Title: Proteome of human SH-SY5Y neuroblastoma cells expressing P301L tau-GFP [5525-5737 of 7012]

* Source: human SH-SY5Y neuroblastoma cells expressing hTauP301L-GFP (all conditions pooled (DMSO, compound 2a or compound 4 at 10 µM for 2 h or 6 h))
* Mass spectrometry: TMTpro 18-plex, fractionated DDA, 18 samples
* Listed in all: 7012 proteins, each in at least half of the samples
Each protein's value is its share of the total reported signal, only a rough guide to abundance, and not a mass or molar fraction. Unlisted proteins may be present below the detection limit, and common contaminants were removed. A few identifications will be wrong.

Transcription factor E4F1 (E4F1): 4.9 ppm; AT-rich interactive domain-containing protein 3A (ARID3A): 4.9 ppm; Ankyrin-1 (ANK1): 4.9 ppm; Renin receptor (ATP6AP2): 4.9 ppm; Protein FAM83D (FAM83D): 4.9 ppm; Histone deacetylase complex subunit SAP30L (SAP30L): 4.9 ppm; Protein MANBAL (MANBAL): 4.9 ppm; Centromere protein O (CENPO): 4.8 ppm; Phosphatidylinositol N-acetylglucosaminyltransferase subunit A (PIGA): 4.8 ppm; Phosducin-like protein (PDCL): 4.8 ppm; Choline kinase alpha (CHKA): 4.8 ppm; BTB/POZ domain-containing protein KCTD17 (KCTD17): 4.8 ppm; BPTF-associated chromatin complex component 1 (BACC1): 4.8 ppm; Dematin (DMTN): 4.8 ppm; Carboxyl-terminal PDZ ligand of neuronal nitric oxide synthase protein (NOS1AP): 4.8 ppm.
E3 ubiquitin-protein ligase RNF167 (RNF167): 4.8 ppm; Phosphatidylserine synthase 1 (PTDSS1): 4.8 ppm; Large ribosomal subunit protein mL54 (MRPL54): 4.8 ppm; Malonyl-CoA decarboxylase, mitochondrial (MLYCD): 4.8 ppm; Protein AF-10 (MLLT10): 4.8 ppm; Kelch-like protein 22 (KLHL22): 4.8 ppm; Armadillo repeat-containing protein 7 (ARMC7): 4.8 ppm; Biogenesis of lysosome-related organelles complex 1 subunit 2 (BLOC1S2): 4.8 ppm; Protein odr-4 homolog (ODR4): 4.8 ppm; Aftiphilin (AFTPH): 4.8 ppm; Kelch domain-containing protein 4 (KLHDC4): 4.8 ppm; Protein YIPF6 (YIPF6): 4.8 ppm; Protein KHNYN (KHNYN): 4.8 ppm; BCL2/adenovirus E1B 19 kDa protein-interacting protein 2 (BNIP2): 4.8 ppm; Cysteine and glycine-rich protein 1 (CSRP1): 4.8 ppm.
WD and tetratricopeptide repeats protein 1 (WDTC1): 4.7 ppm; Biogenesis of lysosome-related organelles complex 1 subunit 4 (BLOC1S4): 4.7 ppm; Ligand-dependent corepressor (LCOR): 4.7 ppm; Mitogen-activated protein kinase 7 (MAPK7): 4.7 ppm; Heat shock-related 70 kDa protein 2 (HSPA2): 4.7 ppm; TGF-beta-activated kinase 1 and MAP3K7-binding protein 2 (TAB2): 4.7 ppm; Transmembrane 7 superfamily member 3 (TM7SF3): 4.7 ppm; Receptor expression-enhancing protein 2 (REEP2): 4.7 ppm; Centriolar coiled-coil protein of 110 kDa (CCP110): 4.7 ppm; Zinc-regulated GTPase metalloprotein activator 1A (ZNG1A/ZNG1B/ZNG1E/…): 4.7 ppm; Equilibrative nucleoside transporter 1 (SLC29A1): 4.7 ppm; DNA polymerase iota (POLI): 4.7 ppm; Atrophin-1 (ATN1): 4.7 ppm; Structure-specific endonuclease subunit MUS81 (MUS81): 4.7 ppm; Lysosomal alpha-mannosidase (MAN2B1): 4.7 ppm.
Prostamide/prostaglandin F synthase (PRXL2B): 4.7 ppm; Transmembrane protein 120A (TMEM120A): 4.7 ppm; B-cell CLL/lymphoma 7 protein family member C (BCL7C): 4.7 ppm; Glutathione S-transferase A4 (GSTA4): 4.7 ppm; Pre-mRNA-processing factor 39 (PRPF39): 4.6 ppm; FERM domain-containing protein 8 (FRMD8): 4.6 ppm; Leucine-rich repeat-containing protein 4B (LRRC4B): 4.6 ppm; Alpha-N-acetylglucosaminidase (NAGLU): 4.6 ppm; Protein phosphatase EYA3 (EYA3): 4.6 ppm; Beta-enolase (ENO3): 4.6 ppm; Tetratricopeptide repeat protein 17 (TTC17): 4.6 ppm; Sideroflexin-4 (SFXN4): 4.6 ppm; Zinc transporter ZIP11 (SLC39A11): 4.6 ppm; Zinc finger BED domain-containing protein 4 (ZBED4): 4.6 ppm; Multiple epidermal growth factor-like domains protein 8 (MEGF8): 4.6 ppm.
Trimethylguanosine synthase (TGS1): 4.6 ppm; NGFI-A-binding protein 2 (NAB2): 4.6 ppm; Phosphatidylinositol-3,5-bisphosphate 3-phosphatase MTMR3 (MTMR3): 4.6 ppm; Histone deacetylase 7 (HDAC7): 4.6 ppm; Sulfite oxidase, mitochondrial (SUOX): 4.6 ppm; Transcription factor Gibbin (AHDC1): 4.5 ppm; Optineurin (OPTN): 4.5 ppm; Interleukin-1 receptor-associated kinase 1 (IRAK1): 4.5 ppm; Transcription factor COE4 (EBF4): 4.5 ppm; GDNF-inducible zinc finger protein 1 (GZF1): 4.5 ppm; Nuclear receptor-binding protein 2 (NRBP2): 4.5 ppm; E3 ubiquitin-protein ligase Itchy homolog (ITCH): 4.5 ppm; Protocadherin Fat 1 (FAT1): 4.5 ppm; 1-acyl-sn-glycerol-3-phosphate acyltransferase delta (AGPAT4): 4.5 ppm; Deoxycytidylate deaminase (DCTD): 4.5 ppm.
USP6 N-terminal-like protein (USP6NL): 4.5 ppm; Paraneoplastic antigen-like protein 8A (PNMA8A): 4.5 ppm; Proteasome maturation protein (POMP): 4.5 ppm; DnaJ homolog subfamily C member 30, mitochondrial (DNAJC30): 4.5 ppm; Transcriptional adapter 3 (TADA3): 4.5 ppm; Non-structural maintenance of chromosomes element 4 homolog A (NSMCE4A): 4.5 ppm; Importin-13 (IPO13): 4.5 ppm; Solute carrier family 22 member 17 (SLC22A17): 4.5 ppm; Serine/arginine-rich splicing factor 8 (SRSF8): 4.5 ppm; Probable ribonuclease ZC3H12C (ZC3H12C): 4.5 ppm; Dyslexia-associated protein KIAA0319-like protein (KIAA0319L): 4.4 ppm; Amyloid beta precursor like protein 2 (APLP2): 4.4 ppm; Mitochondrial pyruvate carrier 2 (MPC2): 4.4 ppm; Cytosolic iron-sulfur assembly component 2A (CIAO2A): 4.4 ppm; E3 ubiquitin-protein ligase COP1 (COP1): 4.4 ppm.
BLOC-1-related complex subunit 6 (BORCS6): 4.4 ppm; Lysosomal thioesterase PPT2 (PPT2): 4.4 ppm; Endoribonuclease YbeY (YBEY): 4.4 ppm; AP-1 complex subunit gamma-like 2 (AP1G2): 4.4 ppm; Bifunctional 3'-5' exonuclease/ATP-dependent helicase WRN (WRN): 4.4 ppm; Ras-related protein Rab-4B (RAB4B): 4.4 ppm; Tubulin--tyrosine ligase (TTL): 4.4 ppm; Protein Jumonji (JARID2): 4.4 ppm; AP-5 complex subunit zeta-1 (AP5Z1): 4.4 ppm; Bridge-like lipid transfer protein family member 3B (BLTP3B): 4.4 ppm; Leukocyte receptor cluster member 1 (LENG1): 4.4 ppm; Rab-interacting lysosomal protein (RILP): 4.4 ppm; Integrator complex subunit 14 (INTS14): 4.4 ppm; Cullin-9 (CUL9): 4.4 ppm; Adenylyl cyclase-associated protein 2 (CAP2): 4.4 ppm.
Zinc finger protein 652 (ZNF652): 4.4 ppm; BRD4-interacting chromatin-remodeling complex-associated protein (BICRA): 4.4 ppm; SAC3 domain-containing protein 1 (SAC3D1): 4.3 ppm; TSC22 domain family protein 2 (TSC22D2): 4.3 ppm; Protein Smaug homolog 2 (SAMD4B): 4.3 ppm; Guanine nucleotide-binding protein G(z) subunit alpha (GNAZ): 4.3 ppm; Kelch domain-containing protein 3 (KLHDC3): 4.3 ppm; Mitotic deacetylase-associated SANT domain protein (MIDEAS): 4.3 ppm; Phosphoglycerate mutase 2 (PGAM2): 4.3 ppm; Neurobeachin (NBEA): 4.3 ppm; Protein sprouty homolog 4 (SPRY4): 4.3 ppm; CaM kinase-like vesicle-associated protein (CAMKV): 4.3 ppm; MARCKS-related protein (MARCKSL1): 4.3 ppm; RNA-binding region-containing protein 3 (RNPC3): 4.3 ppm; Large ribosomal subunit protein mL55 (MRPL55): 4.3 ppm.
Adenomatous polyposis coli protein (APC): 4.3 ppm; Non-homologous end-joining factor 1 (NHEJ1): 4.3 ppm; Cell cycle checkpoint protein RAD1 (RAD1): 4.3 ppm; Calcium-binding and coiled-coil domain-containing protein 2 (CALCOCO2): 4.3 ppm; Amyloid beta precursor protein binding family B member 1 (APBB1): 4.3 ppm; Rap guanine nucleotide exchange factor 1 (RAPGEF1): 4.2 ppm; Valine--tRNA ligase, mitochondrial (VARS2): 4.2 ppm; A-kinase anchor protein 6 (AKAP6): 4.2 ppm; TBCC domain-containing protein 1 (TBCCD1): 4.2 ppm; Zinc finger protein 3 homolog (ZFP3): 4.2 ppm; Junctional adhesion molecule B (JAM2): 4.2 ppm; Leucine zipper putative tumor suppressor 2 (LZTS2): 4.2 ppm; Cell adhesion molecule 2 (CADM2): 4.2 ppm; Ubiquitin carboxyl-terminal hydrolase 42 (USP42): 4.2 ppm; CCAAT/enhancer-binding protein gamma (CEBPG): 4.2 ppm.
Zinc finger and BTB domain-containing protein 10 (ZBTB10): 4.2 ppm; ER membrane protein complex subunit 5 (MMGT1): 4.2 ppm; U8 snoRNA-decapping enzyme (NUDT16): 4.2 ppm; DENN domain-containing protein 11 (DENND11): 4.2 ppm; Eukaryotic translation initiation factor 1b (EIF1B): 4.2 ppm; Choline/ethanolamine transporter FLVCR1 (FLVCR1): 4.2 ppm; Folylpolyglutamate synthase, mitochondrial (FPGS): 4.2 ppm; Serine/threonine-protein kinase BRSK2 (BRSK2): 4.1 ppm; Inhibitor of growth protein 4 (ING4): 4.1 ppm; ELAV-like protein 2 (ELAVL2): 4.1 ppm; Zinc finger protein RFP (TRIM27): 4.1 ppm; Zinc finger protein 696 (ZNF696): 4.1 ppm; Contactin-4 (CNTN4): 4.1 ppm; Sorting nexin-24 (SNX24): 4.1 ppm; Ribonuclease P protein subunit p25 (RPP25): 4.1 ppm.
SH3 domain-containing kinase-binding protein 1 (SH3KBP1): 4.1 ppm; Coiled-coil domain-containing protein 90B, mitochondrial (CCDC90B): 4.1 ppm; Probable arginine--tRNA ligase, mitochondrial (RARS2): 4.1 ppm; FYVE, RhoGEF and PH domain-containing protein 4 (FGD4): 4.1 ppm; Protein preY, mitochondrial (PYURF): 4.1 ppm; COP9 signalosome complex subunit 9 (COPS9): 4.1 ppm; E3 ubiquitin-protein ligase makorin-1 (MKRN1): 4.1 ppm; DDB1- and CUL4-associated factor 15 (DCAF15): 4.1 ppm; Protein arginine N-methyltransferase 9 (PRMT9): 4.1 ppm; Cyclin-dependent kinase inhibitor 1C (CDKN1C): 4.1 ppm; Transcriptional adapter 1 (TADA1): 4.1 ppm; Folliculin (FLCN): 4.1 ppm; Spatacsin (SPG11): 4.1 ppm; Protein lin-37 homolog (LIN37): 4 ppm; Centrosomal protein of 120 kDa (CEP120): 4 ppm.
Phospholipid transfer protein C2CD2L (C2CD2L): 4 ppm; Cysteine-rich secretory protein LCCL domain-containing 1 (CRISPLD1): 4 ppm; Protein C-ets-1 (ETS1): 4 ppm; Xaa-Pro aminopeptidase 3 (XPNPEP3): 4 ppm; E3 ubiquitin-protein ligase Hakai (CBLL1): 4 ppm; Endonuclease III-like protein 1 (NTHL1): 4 ppm; Protein FAM177A1 (FAM177A1): 4 ppm; Ubiquitin-conjugating enzyme E2 J1 (UBE2J1): 4 ppm; Stromal interaction molecule 2 (STIM2): 4 ppm; Long-chain fatty acid transport protein 3 (SLC27A3): 4 ppm; Poly [ADP-ribose] polymerase tankyrase-1 (TNKS): 4 ppm; Phosphatidate cytidylyltransferase 2 (CDS2): 4 ppm; Lysine-specific demethylase 2B (KDM2B): 4 ppm; Chromosome transmission fidelity protein 8 homolog (CHTF8): 3.9 ppm; Anaphase-promoting complex subunit 10 (ANAPC10): 3.9 ppm.
Ribosomal protein S6 kinase delta-1 (RPS6KC1): 3.9 ppm; Protein Aster-A (GRAMD1A): 3.9 ppm; Calcium/calmodulin-dependent protein kinase type 1D (CAMK1D): 3.9 ppm; Serine/threonine-protein kinase Nek1 (NEK1): 3.9 ppm; Heat shock factor protein 2 (HSF2): 3.9 ppm; POU domain, class 4, transcription factor 2 (POU4F2): 3.9 ppm; Protein FAM118B (FAM118B): 3.9 ppm; TNF receptor-associated factor 4 (TRAF4): 3.9 ppm; Golgin subfamily A member 1 (GOLGA1): 3.9 ppm; Activated CDC42 kinase 1 (TNK2): 3.9 ppm; Iron-sulfur cluster assembly enzyme ISCU (ISCU): 3.9 ppm; RNA-binding protein MEX3D (MEX3D): 3.9 ppm; PAN2-PAN3 deadenylation complex subunit PAN3 (PAN3): 3.9 ppm; snRNA-activating protein complex subunit 3 (SNAPC3): 3.9 ppm; D-glutamate cyclase, mitochondrial (DGLUCY): 3.9 ppm.
AP-4 complex subunit epsilon-1 (AP4E1): 3.9 ppm; Transmembrane ascorbate-dependent reductase CYB561 (CYB561): 3.8 ppm; Glucoside xylosyltransferase 1 (GXYLT1): 3.8 ppm; Kelch-like protein 7 (KLHL7): 3.8 ppm; TBC1 domain family member 7 (TBC1D7): 3.8 ppm; Casein kinase I isoform delta (CSNK1D): 3.8 ppm; Centrosomal protein of 290 kDa (CEP290): 3.8 ppm; Serine/threonine-protein kinase DCLK2 (DCLK2): 3.8 ppm; Zinc finger protein 706 (ZNF706): 3.8 ppm; Pantothenate kinase 1 (PANK1): 3.8 ppm; 2-methoxy-6-polyprenyl-1,4-benzoquinol methylase, mitochondrial (COQ5): 3.8 ppm; E3 ubiquitin-protein ligase RBX1 (RBX1): 3.8 ppm; Cell division cycle protein 20 homolog (CDC20): 3.8 ppm; GPI-anchor transamidase component PIGU (PIGU): 3.8 ppm; Ankyrin repeat and SOCS box protein 3 (ASB3): 3.8 ppm.
Zinc finger protein 335 (ZNF335): 3.8 ppm; Leucine-rich repeat-containing protein 14 (LRRC14): 3.8 ppm; DnaJ homolog subfamily C member 16 (DNAJC16): 3.8 ppm.